# Glycine max LOC100797559 (Enoyl reductase (ER) domain-containing protein)

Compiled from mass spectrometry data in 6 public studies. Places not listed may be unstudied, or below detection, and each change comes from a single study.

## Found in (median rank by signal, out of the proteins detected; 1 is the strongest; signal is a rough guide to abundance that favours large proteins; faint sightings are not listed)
root; rank 1200 of 5500 (1 study)
radicle; rank 1100 of 3100 (1 study)
leaf; rank 1400 of 4500 (2 studies, 1300 to 1500)
seed; rank 1600 of 3500 (1 study)
alternative protein food; rank 1900 of 4300 (1 study)